Eps8l2, Epidermal growth factor receptor kinase substrate 8-like protein 2, Rattus norvegicus

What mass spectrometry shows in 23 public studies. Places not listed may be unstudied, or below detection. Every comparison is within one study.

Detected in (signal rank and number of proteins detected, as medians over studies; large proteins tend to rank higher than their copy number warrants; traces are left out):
  RCS cells — no. 590 of 3400 (1 study)
  prostate — no. 640 of 3900 (1 study)
  bronchoalveolar lavage fluid — no. 340 of 1100 (1 study)
  kidney — no. 1300 of 7300 (3 studies, 1200 to 1800)
  submandibular gland — no. 1100 of 4700 (1 study)
  cultured neuronal cells — no. 1300 of 6300 (1 study)
  lung — no. 1400 of 7600 (2 studies, 1300 to 1600)
  neurointermediate lobe of pituitary — no. 1500 of 7400 (2 studies, 1100 to 1800)
  PC12 cells — no. 1200 of 3700 (2 studies, 1100 to 1300)
  urine — no. 920 of 1900 (1 study)
  kidney tubules — no. 1800 of 5900 (1 study)
  cerebellar white matter — no. 1700 of 4900 (1 study)
  liver — no. 1500 of 3900 (6 studies, 850 to 2400)
  cerebellum molecular layer — no. 1900 of 5100 (1 study)
  brain — no. 2200 of 6100 (2 studies, 1200 to 3300)
  primary hepatocytes — no. 1400 of 2200 (1 study)
  glomerulus — no. 2300 of 6200 (1 study)
  heart primordium — no. 4100 of 7200 (1 study)

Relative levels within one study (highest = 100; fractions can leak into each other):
  kidney 100, lung 59, testis 22

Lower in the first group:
  liver of adult female Wistar rats | pregnancy (day 18 of gestation) vs non-pregnant | 3.9× (n=7)

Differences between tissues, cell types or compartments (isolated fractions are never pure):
  Rattus norvegicus | lung vs kidney | 1.8× lower (n=4)
  Rattus norvegicus | testis vs kidney | 4.4× lower (n=4)